Mus musculus Eefsec – Selenocysteine-specific elongation factor

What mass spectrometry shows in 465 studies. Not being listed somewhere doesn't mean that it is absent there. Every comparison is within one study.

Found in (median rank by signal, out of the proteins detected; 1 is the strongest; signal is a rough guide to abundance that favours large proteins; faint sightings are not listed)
- cancer-associated fibroblasts [#680 of 5500 (1 study)]
- mini-oocytes [#770 of 6000 (1 study)]
- B16 cells [#800 of 5600 (1 study)]
- spermatocytes [#1000 of 7000 (1 study)]
- thymus [#1100 of 7800 (3 studies, 710 to 1600)]
- B cells [#1000 of 6000 (3 studies, 1000 to 1300)]
- spleen B cells [#1100 of 5900 (2 studies, 1000 to 1100)]
- oocytes [#830 of 3600 (4 studies, 640 to 1300)]
- lymph node T cells [#1200 of 7000 (1 study)]
- activated B cells [#1300 of 7800 (2 studies, 1200 to 1300)]
- Th2 cells [#1200 of 7200 (2 studies, 1100 to 1300)]
- T cells [#1200 of 6100 (3 studies, 1100 to 2600)]
- blood progenitor cells [#1400 of 8300 (1 study)]
- MH22a cells [#1300 of 6300 (1 study)]
- B16-F10 cells [#1400 of 7400 (1 study)]
- naive CD4+ T cells [#1100 of 3800 (3 studies, 940 to 2500)]
- MIN6 cells [#1600 of 8300 (1 study)]
- hepatocytes [#1300 of 4900 (4 studies, 670 to 3600)]
- late 2-cell embryo [#1300 of 5200 (2 studies, 1200 to 1400)]
- late 1-cell embryo [#1300 of 5200 (2 studies)]
- round spermatids [#1400 of 6100 (2 studies, 1100 to 1700)]
- AML cells [#1400 of 5600 (1 study)]
- CD4+ T cells [#1500 of 6600 (8 studies, middle half 1300 to 1700)]
- full-grown oocytes [#1100 of 3200 (2 studies, 920 to 1200)]
- preMegE bone marrow progenitors [#1200 of 4200 (1 study)]
- naive CD8+ T cells [#1300 of 4700 (2 studies, 980 to 1700)]
- preCFU-E bone marrow progenitors [#1300 of 4400 (1 study)]
- bone marrow pro/pre-B cells [#1300 of 4200 (1 study)]
- MII oocytes [#1500 of 5200 (3 studies, 1100 to 1600)]
- activated splenocytes [#1500 of 5000 (1 study)]
- T-cell blasts [#1300 of 4100 (1 study)]
- testis [#1600 of 5500 (8 studies, middle half 1500 to 1700)]
- liver [#1500 of 4900 (81 studies, middle half 1300 to 1800)]
- embryo head [#1800 of 7400 (1 study)]
- lung fibroblasts [#1800 of 7100 (1 study)]
- 4-cell embryo [#1300 of 3600 (2 studies, 1100 to 1500)]
- 8-cell embryo [#1400 of 3900 (2 studies, 1300 to 1400)]
- spermatogonia [#1700 of 5900 (2 studies, 1600 to 1900)]
- pancreas [#1900 of 7000 (3 studies, 900 to 3100)]
- cortical thymic epithelial cells [#1200 of 2900 (1 study)]
- oocytes and preimplantation embryos [#1200 of 2600 (1 study)]
- 2-cell embryo [#1100 of 2200 (1 study)]
- ovary [#1900 of 6900 (2 studies, 1900 to 2000)]
- lineage-negative bone marrow cells [#1500 of 4000 (1 study)]
- blood myeloid cells [#1800 of 6000 (1 study)]
- pre-B cells [#1300 of 3000 (2 studies)]
- marginal zone B cells [#1700 of 4900 (1 study)]
- splenic marginal zone B cells [#1700 of 4900 (1 study)]
- MutuDC cells [#1900 of 6400 (1 study)]
- Ba/F3 cells [#1700 of 4900 (3 studies, 1500 to 1700)]
- glomeruli [#2400 of 9700 (1 study)]
- lens fiber cells [#1200 of 2300 (1 study)]
- CD8+ T cells [#2000 of 6700 (11 studies, middle half 1500 to 2200)]
- 1-cell embryo [#1200 of 2500 (1 study)]
- somites [#2200 of 7500 (1 study)]
- anterior presomitic mesoderm [#2200 of 7500 (1 study)]
- reticulocytes [#1100 of 2000 (1 study)]
- pancreatic cancer organoids [#1800 of 5100 (1 study)]
- leukemia stem cells [#2000 of 6100 (2 studies, 1500 to 2500)]
- head [#2000 of 5800 (1 study)]
- N9 microglia [#2100 of 6300 (1 study)]
- IMG microglial cells [#2300 of 7700 (2 studies, 2000 to 2500)]
- neural stem cells [#2000 of 6000 (2 studies, 1900 to 2100)]
- colon (Mus musculus with Citrobacter rodentium) [#1800 of 4700 (1 study)]
- kidney [#2000 of 5700 (21 studies, middle half 1800 to 2400)]
- forebrain [#2300 of 7600 (1 study)]
- neocortex [#1900 of 5100 (1 study)]
- posterior presomitic mesoderm [#2300 of 7400 (1 study)]
- spinal cord stem cell cultures [#1900 of 4900 (1 study)]
- lung tumor [#1900 of 5000 (2 studies, 1800 to 2000)]
- spinal cord neural stem cells [#2000 of 5400 (1 study)]
- natural killer cells [#1800 of 4600 (2 studies, 1300 to 2400)]
- cytotoxic T cells [#2200 of 6600 (5 studies, 1900 to 2400)]
- LLC cells [#2000 of 5500 (1 study)]
- NSC-34 cells [#2200 of 6300 (1 study)]
- γδT17 cells [#2200 of 6100 (1 study)]
- neuroblastoma tumor [#2500 of 8200 (2 studies, 2500 to 2600)]
- microglia [#2200 of 6100 (8 studies, middle half 1900 to 2800)]
- embryonic stem cells [#2000 of 5200 (21 studies, middle half 1800 to 3000)]
- blood basophils [#1700 of 3700 (1 study)]
- BMA3.1A7 cells [#2100 of 5500 (1 study)]
- ML-1 cells [#2400 of 7000 (1 study)]
- alveolar type 2 cells [#1700 of 3700 (1 study)]
- peritoneal mast cells [#2000 of 4700 (1 study)]
- midbrain [#2000 of 5100 (1 study)]
- iKras PDAC cells [#2100 of 5100 (1 study)]
- cortical neurons (Mus musculus with West Nile virus) [#2000 of 4800 (1 study)]
- dorsal root ganglion [#2600 of 7900 (3 studies, 1200 to 4300)]
- LM3 cells [#2300 of 5800 (1 study)]
- intestinal organoids [#2200 of 5300 (2 studies, 1400 to 2900)]
- retinal progenitor cells [#2100 of 4700 (1 study)]
- cortex [#2400 of 6700 (1 study)]
- spinal cord macrophages [#2700 of 8400 (1 study)]
- Neuro-2a cells [#2600 of 7200 (2 studies, 2100 to 3100)]
- ileum [#2400 of 6100 (1 study)]
- Th17 cells [#2100 of 4600 (2 studies, 1800 to 2300)]
- nucleus pulposus [#2000 of 4300 (1 study)]
- proximal colon [#2400 of 5900 (1 study)]
- skin fibroblasts [#2200 of 5400 (1 study)]
- spleen [#2500 of 6600 (11 studies, middle half 1900 to 2900)]
- distal colon [#2400 of 6000 (1 study)]
- mesangial cells [#1800 of 3500 (1 study)]
- colon [#2400 of 5700 (6 studies, 1600 to 3500)]
- primary neurons [#3000 of 9200 (1 study)]
- induced regulatory T cells [#1900 of 3800 (1 study)]
- lung neutrophils [#2000 of 4200 (1 study)]
- heart [#2400 of 5900 (5 studies, 2000 to 4400)]
- bone marrow monocytes [#2000 of 4100 (1 study)]
- kidney tubules [#2500 of 6100 (2 studies, 1900 to 3100)]
- glomerulus [#2500 of 6100 (3 studies, 2200 to 3300)]
- gastruloids [#2300 of 5000 (1 study)]
- mast cells [#2700 of 6600 (1 study)]
- Hepa 1-6 cells [#2900 of 7800 (1 study)]
- embryo [#2400 of 5400 (2 studies, 2200 to 2700)]
- splenic red pulp macrophages [#2700 of 6400 (1 study)]
- cortical astrocytes [#2700 of 6500 (1 study)]
- blastocyst [#2300 of 4400 (3 studies, 2300 to 2800)]
- bone marrow neutrophils [#2200 of 4100 (2 studies, 1700 to 2700)]
- hepatoma cells [#3200 of 8600 (1 study)]
- spleen T cells [#2000 of 3300 (1 study)]
- colon epithelial cells [#2600 of 5800 (4 studies, 1400 to 3000)]
- immortalized macrophages [#2400 of 4900 (1 study)]
- subcutaneous adipose tissue [#3200 of 8700 (1 study)]
- visceral adipose tissue [#3200 of 8700 (1 study)]
- kidney glomerulus [#3200 of 8800 (1 study)]
- paw skin [#2900 of 6900 (2 studies, 2400 to 3400)]
- embryonic cerebral cortex [#2700 of 6200 (2 studies, 2400 to 3100)]
- muscle stem cells [#2700 of 5900 (2 studies, 2600 to 2700)]
- bone marrow inflammatory monocytes [#2800 of 6700 (1 study)]
- peritoneal exudate cells [#2400 of 4700 (1 study)]
- muscle [#2100 of 3500 (1 study)]
- peritoneal macrophages [#2900 of 6800 (1 study)]
- mIMCD-3 cells [#2500 of 5100 (2 studies, 2000 to 3000)]
- preosteoclasts [#2600 of 5600 (1 study)]
- pancreatic islets [#3000 of 7200 (4 studies, 2400 to 3700)]
- cultured microglia [#3000 of 7000 (1 study)]
- embryonic fibroblasts [#2800 of 6400 (18 studies, middle half 2600 to 3600)]
- fibroblasts [#2800 of 6400 (2 studies, 2600 to 3100)]
- gastric epithelial cells [#2400 of 4400 (1 study)]
- 3T3-L1 adipocytes [#2000 of 3000 (1 study)]
- GT1-7 cells [#2200 of 3700 (1 study)]
- RAW264.7 cells [#2600 of 5300 (3 studies, 2100 to 3200)]
- Pfa1 cells [#2300 of 4100 (1 study)]
- pluripotent stem cells [#3000 of 7000 (1 study)]
- gonadal white adipocytes [#3200 of 7600 (1 study)]
- hypothalamus [#3000 of 6700 (4 studies, 2700 to 4300)]
- Paneth cells (Mus musculus with Salmonella enterica) [#2500 of 4600 (1 study)]
- Paneth cells [#2500 of 4600 (1 study)]
- stomach [#3200 of 7700 (3 studies, 1800 to 3700)]
- NIH-3T3 cells [#2700 of 5300 (6 studies, 2000 to 3500)]
- liver endothelial cells [#2400 of 4100 (1 study)]
- bone marrow [#3200 of 7600 (2 studies, 2900 to 3600)]
- colon epithelium (Mus musculus with Citrobacter rodentium) [#3000 of 6300 (1 study)]
- KPK cells [#2300 of 3700 (1 study)]
- lens [#2100 of 3100 (2 studies, 2000 to 2100)]
- large intestine [#3200 of 7300 (1 study)]
- podocytes [#2800 of 5500 (2 studies, 1900 to 3700)]
- J774A.1 cells [#2900 of 5900 (1 study)]
- KP-1 cells [#2300 of 3600 (1 study)]
- forebrain excitatory neurons [#2600 of 4700 (1 study)]
- granulosa cells [#2200 of 3200 (1 study)]
- jejunum [#3400 of 7600 (2 studies, 3000 to 3700)]
- thoracic aorta [#3400 of 7900 (1 study)]
- hematopoietic progenitor cells [#3100 of 6600 (1 study)]
- brown adipose tissue [#3100 of 6300 (2 studies, 2600 to 3500)]
- lung [#3100 of 6400 (12 studies, middle half 2600 to 3500)]
- cortical neurons [#2900 of 5800 (6 studies, 2100 to 4200)]
- BV-2 cells [#3100 of 6200 (3 studies, 2700 to 3300)]
- cerebral cortex [#3200 of 6900 (6 studies, 2300 to 5000)]
- inhibitory forebrain neurons [#2400 of 3800 (1 study)]
- neural retina [#3100 of 6200 (2 studies, 3000 to 3200)]
- AML12 cells [#2600 of 4100 (3 studies, 2300 to 3600)]
- cecum [#2600 of 4200 (1 study)]
- brain [#3100 of 6000 (22 studies, middle half 2700 to 3700)]
- small intestine [#3100 of 6000 (2 studies, 3000 to 3300)]
- forearm bone [#3200 of 6400 (1 study)]
- intestinal epithelial cells [#3500 of 7300 (1 study)]
- hippocampus [#3200 of 6000 (17 studies, middle half 2600 to 3900)]
- skeletal muscle [#3200 of 6100 (2 studies, 2300 to 4100)]
- hippocampal neurons [#3500 of 7300 (2 studies, 3400 to 3600)]
- activated CD4+ T cells [#2800 of 4600 (2 studies, 2600 to 3000)]
- liver sinusoidal endothelial cells [#3300 of 6500 (1 study)]
- calvaria [#2800 of 4600 (1 study)]
- thalamus [#3900 of 8800 (1 study)]
- CGR8 cells [#3200 of 6000 (1 study)]
- C2C12 cells [#3200 of 6100 (2 studies, 3000 to 3400)]
- bone marrow-derived macrophages [#3300 of 6300 (5 studies, 2400 to 3800)]
- submandibular gland [#2600 of 3900 (1 study)]
- striatum [#3100 of 5700 (7 studies, 2100 to 3700)]
- pancreatic epithelial cells [#3100 of 5400 (1 study)]
- corpus callosum [#2800 of 4500 (1 study)]
- right ventricle [#3000 of 5100 (1 study)]
- sciatic nerve [#3500 of 6700 (4 studies, 1700 to 3500)]
- bEnd.3 cells [#3100 of 5300 (2 studies, 2900 to 3200)]
- Hoxb8 progenitor cells [#2900 of 4800 (1 study)]
- pericytes [#3000 of 5000 (1 study)]
- retina [#3500 of 6700 (4 studies, 2500 to 3900)]
- cerebellum [#3400 of 6600 (5 studies, 2800 to 4300)]
- subcutaneous white adipose tissue [#3600 of 7100 (2 studies, 3500 to 3600)]
- glomerular endothelial cells [#2700 of 4000 (1 study)]
- prefrontal cortex [#3200 of 5600 (2 studies, 2600 to 3800)]
- kidney medullary cells [#2800 of 4200 (1 study)]
- intestinal crypts [#2800 of 4100 (1 study)]
- quadriceps muscle [#2800 of 4200 (2 studies, 2000 to 3600)]
- MEF cells [#3100 of 5100 (1 study)]
- diaphragm [#3400 of 6100 (1 study)]
- immortalized bone marrow-derived macrophages [#2900 of 4400 (3 studies, 2100 to 3000)]
- femur [#3500 of 6200 (1 study)]
- pancreatic cancer cells [#3900 of 7100 (1 study)]
- left atrium [#3300 of 5300 (2 studies, 3300 to 3400)]
- left ventricle [#3300 of 5200 (2 studies, 3100 to 3600)]
- right atrium [#3400 of 5500 (2 studies, 3200 to 3600)]
- calvarial osteoblasts [#3200 of 4800 (1 study)]
- heart left ventricle [#3300 of 5100 (2 studies, 3200 to 3500)]
- nucleus accumbens [#3400 of 5400 (1 study)]
- intestine [#4100 of 7600 (3 studies, 2300 to 4300)]
- gonadal adipose tissue [#3800 of 6400 (1 study)]
- small cell lung cancer cells [#3600 of 5700 (1 study)]
- cardiac outflow tract [#3700 of 6200 (1 study)]
- macrophages [#3500 of 5500 (2 studies, 3400 to 3700)]
- primary myoblasts [#3700 of 6000 (1 study)]
- pelvis [#3800 of 6100 (1 study)]
- epididymal white adipose tissue [#3800 of 6200 (3 studies, 3000 to 4300)]
- tenocytes [#3800 of 6200 (1 study)]
- adipose tissue [#4000 of 6500 (1 study)]
- brain endothelial cells [#4000 of 6400 (2 studies, 3800 to 4300)]

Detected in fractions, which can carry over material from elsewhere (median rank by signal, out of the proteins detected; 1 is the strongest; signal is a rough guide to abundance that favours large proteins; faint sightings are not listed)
- blood plasma, extracellular vesicles [#220 of 1500 (1 study)]
- B16-F10 cells, protein aggregates [#350 of 1400 (1 study)]
- liver, post-nuclear supernatant [#660 of 3800 (1 study)]
- liver, cytoplasm [#1100 of 6600 (1 study)]
- liver, extracellular matrix [#770 of 2800 (1 study)]
- liver, nuclear extract [#1700 of 6500 (1 study)]
- bone marrow, cytoplasm [#2300 of 8000 (1 study)]

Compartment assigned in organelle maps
- nucleus [liver]

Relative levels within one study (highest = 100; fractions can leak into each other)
- podocytes 100, mesangial cells 94, glomerular endothelial cells 44
- liver 100, kidney 55, brain 33
- thymus 100, spleen 48, kidney 2
- microglia 100, BV-2 cells 32, cultured microglia 23
- liver 100, kidney 60, brain 38
- liver 100, small intestine 61, spleen 57, kidney 57, down to skeletal muscle 24
- dorsal spinal cord 100, paw skin 71, sciatic nerve 43, dorsal root ganglion 30
- fractions of neural stem cells: cytosol 100, whole 54, nucleus 22
- fractions of 4T1 cells: large extracellular vesicles 100, small extracellular vesicles 59, 2800 g pellet 46, blebbisomes 46

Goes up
- single pre-implantation mouse embryos | FOXO inhibitor vs none, both under mTOR inhibitor for 5 days | 1.8× (n=4)
- whole lenses of postnatal day 30 C57BL/6J mice vs whole lenses of postnatal day 1 C57BL/6J mice | postnatal day 30 vs postnatal day 1, wild type | 1.4× (n=3)
- mouse NIH-3T3 fibroblasts | valinomycin with oleic acid vs valinomycin alone | quantified only in Valinomycin + oleic acid (n=3)

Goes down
- blastocysts from C57BL/6J female x PWK/PhJ male mice, cultured in vitro from 8-cell embryos vs full-grown oocytes of C57BL/6J female mice | blastocyst vs full-grown oocyte | 4.3× (n=2)
- primary CD4+ T cells from mice transduced with an empty vector | CD3/CD28 activation for 48 h vs non-stimulated, empty vector | 1.8× (n=4)
- CD8+ T cells from wild-type mice | CD3/CD28 stimulation for 48 h vs not stimulated, Foxk1 knockout | 1.7× (n=4)
- EpCAM+ colonic epithelial cells sorted from distal colon of C57BL/6 mice | wild-type C. rodentium-attached cells (6 dpi) vs uninfected | 1.3× (n=3)
- EpCAM+ colonic epithelial cells sorted from distal colon of C57BL/6 mice | CRM12 C. rodentium-attached cells (6 dpi) vs uninfected | 1.4× (n=3)
- mouse embryonic fibroblasts and early iPSC colonies during reprogramming with Yamanaka factors | CYLD-deficient vs wild-type, day 3 of reprogramming | 1.6× (n=3)
- female 1.8 XX mouse embryonic stem cells | XO vs XX wild type | 1.5× (n=6)
- mouse embryonic stem cell-derived gastruloids | 48 h vs 0 h | 2× (n=3)
- mouse embryonic stem cell-derived gastruloids | 72 h vs 0 h | 1.7× (n=3)
- hippocampus of 10-week-old male mice | CMTR1 conditional knockout (Emx1-Cre) vs wild type | 1.5× (n=4)
- lung tissue of mice | bleomycin vs saline, in Vcan heterozygous mice | 1.6× (n=3)
- mouse embryonic fibroblast (MEF) cells | osmotic stress (sucrose 450 mosm/L, 24 h) vs control medium, both mock transfected | 1.8× (n=5)
- mouse NIH-3T3 fibroblasts | valinomycin vs vehicle | quantified only in DMSO control (n=3)
- phagosomes isolated from RAW264.7 mouse macrophages | IFN-γ activation vs resting | quantified only in resting (n=3)
- testis of 11-month-old male mice | human aromatase overexpression (AROM+) vs wild type | 1.5× (n=3)

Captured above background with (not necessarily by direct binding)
- streptavidin pull-downs with biotinylated RNA oligonucleotides from lysate of mouse NSC-34 cells | Biotin-pd7SK pull-down vs scrambled Biotin-scr control | 24× (n=3)

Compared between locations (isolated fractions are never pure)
- Mus musculus | cTECs vs mTECs | 1.3× higher (n=3)
- Mus musculus | dorsal spinal cord vs dorsal root ganglia | 3.3× higher (n=6)
- Mus musculus | kidney vs brain | 1.6× higher (n=2)
- Mus musculus nuclear extract | kidney vs liver, ZT4 | 1.9× lower (n=3)
- Mus musculus nuclear extract | kidney vs liver, ZT7 | 2.5× lower (n=3)
- Mus musculus | liver vs brain | 3× higher (n=2)
- Mus musculus | liver vs brain | 2.6× higher (n=2)
- Mus musculus nuclear extract | lung vs liver, ZT7 | 5.1× lower (n=3)
- Mus musculus | mesangial cells vs endothelial cells | 2.1× higher (n=5)
- mouse neural stem cells | nucleus vs whole cell input | 2.5× lower (n=4)
- mouse neural stem cells | nucleus vs cytosol | 4.6× lower (n=4)
- Mus musculus | sorted mast cells vs total peritoneal exudate cells | 2.1× higher (n=6)
- Mus musculus | podocytes vs endothelial cells | 2× higher (n=5)
- Mus musculus T-cell blasts | TIS vs parental cell lysate | 4.3× lower (n=3)
- Mus musculus T-cell blasts | exosomes vs parental cell lysate | 4.4× lower (n=3)
- Mus musculus T-cell blasts | TIS vs parental cell lysate | 2.8× lower (n=3)
- Mus musculus T-cell blasts | exosomes vs parental cell lysate | 4.5× lower (n=3)
- Mus musculus T-cell blasts | CD8+ vs CD4+ T-cell blast lysate | 1.6× lower (n=3)
- Mus musculus | thymus vs spleen | 1.8× higher (n=3)

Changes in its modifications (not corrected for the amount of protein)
- T532 phosphorylation (Q9JHW4): liver of mice | long-acting glucagon analogue vs vehicle, chow diet | 3.2× lower (n=4)